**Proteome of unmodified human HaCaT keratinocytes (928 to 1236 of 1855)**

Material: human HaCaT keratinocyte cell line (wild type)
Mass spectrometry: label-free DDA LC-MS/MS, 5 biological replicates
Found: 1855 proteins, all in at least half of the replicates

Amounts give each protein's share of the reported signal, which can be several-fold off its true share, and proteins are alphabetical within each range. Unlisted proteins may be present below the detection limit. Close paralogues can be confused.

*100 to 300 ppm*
ACIN1
ARCN1
BAIAP2
BCAP31
BCAR3
BZW2
CACYBP
CLIP1
COX5B
CPSF2
DLG1
DNAJB1
DNAJB11
DNPH1
EIF2S2
EIF3E
FAF2
GET3
GGCT
GOT1
GPRC5A
GPX2
HDAC2
HP1BP3
HSD17B10
IGF2BP3
JPT1
MTA2
MTCH2
NDUFA9
NEDD8
NIT2
NOP2
NRDC
NSUN2
NUP93
PACSIN3
PDCD6
PES1
PFKL
PLOD3
PML
PPP1R18
PPP2R5D/PPP2R5C
PSMD14
PXN
RBM39
RPL19
RTTN
SH3BP1
SLC2A1
SORBS3
SSB
STRN
SUCLG1
TIAL1
TMED10
TOMM40
TOR1AIP1
TRIM16
TRMT112
USP14
VAMP3/VAMP2
YLPM1
ZMPSTE24
ZYX

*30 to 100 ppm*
ABCA13
ACAD9
ACAT1
ACAT2
ACP1
ADAR
ADIRF
ADPGK
AGFG1
AIMP1
AKR1C1
ALCAM
ALDH16A1
ANLN
AP3B1
AP3D1
APMAP
ARHGDIB
ARPC5L
ATL3
ATOX1
ATP6V1H
BCLAF1
BICD2
BLVRA
BZW1
CALU
CAPG
CCDC162P
CCDC47
CD44
CIAPIN1
CLINT1
CLPB
CLPX
COPE
COPS8
CORO1C
COTL1
COX4I1
CPSF6
CRABP2
CSTF1
CUL4B
CYB5R3
CYFIP1
CYRIB
DAD1
DCTPP1
DCXR
DDX19A/DDX19B
DECR1
DIAPH1
DIAPH3
DIS3
DNAJA1
DNAJC13
DNMT1
DPP3
DPYSL2
DSG2
DTYMK
ECHS1
ECI2
EEFSEC
EIF4E
EIF4H
ELAC2
ELOC
ELP1
ELP2
ENAH
EWSR1
F3
FAHD2A/FAHD2B
FAT3
FBP1
FERMT1
FXR1
G3BP2
GFM1
GNA11/GNAQ/GNA14
GNB1L
GOLM1
GPHN
GRPEL1
GSS
H1-0
HACD2
HCFC1
HERC4
HMGB3
IDE
IFIT1
IPO4
IPO9
IRF2BP2
ITGA2
KDM1A
KIF4A/KIF4B
KLC1
LAMB3
LAMP1
LAMTOR5
LANCL1
LAP3
LARS1
LGALS3BP
LMO7
LRRFIP1
LYPLA1
LYPLA2
MAN1B1
ME2
MINK1/MAP4K4
MPHOSPH10
MRI1
MRPL18
MRPS23
MRTO4
MTCH1
MTX1
MYG1
NAA10
NAA50
NAE1
NAT10
NCAPH
NCLN
NDRG1
NDUFA4
NDUFS3
NHERF2
NHSL3
NIBAN1
NNT
NOC2L
NOMO1/NOMO3/NOMO2
NT5C2
NUCB1
NUP133
NUP54
OAS3
OBSL1
OGT
PACSIN2
PAIP1
PDCD11
PDLIM4
PDLIM5
PDXK
PFKM
PGAM5
PGM1
PGM2
PMPCB
PNN
POLR2B
PPP1R13L
PPP1R14B
PPT1
PREP
PSMB4
PSMB5
PSMB6
RAB18
RAD50
RAP1GDS1
RB1
RBBP7
RDH11
RELA
RMDN3
RPL35
RPL7L1
RPP30
RPS6KA3
RRM2
RRP12
S100A11
S100A13
SAFB
SAMM50
SART3
SCAMP3
SDHB
SERPINB1
SKP1
SLC1A5
SLC25A6
SLC7A5
SLIRP
SMIM10/SMIM10L1/SMIM10L2B/…
SNRNP40
SNRPF
SQOR
SRI
SRRM1
SRSF11
SSR4
STARD5
STIM1
STOML2
STX5
SUB1
SUN1
SYPL1
TARDBP
TBL1XR1/TBL1Y/TBL1X
TCEA1
TFG
TFRC
THUMPD1
TIMM13
TK1
TMPRSS11D/ARAP2
TNFAIP2
TNS3
TOMM22
TPP1
TPP2
TRIP13
TUBB3
TXNL1
UBA6
UBAP2L
UBE2M
UBE2T
UBE2Z
UCHL5
UGDH
UHRF1
UNC45A
UQCRFS1/UQCRFS1P1
USP9X
VAT1
WBP11
WDR55
XPNPEP1
YKT6
YWHAH
ZC3HAV1
ZNRD2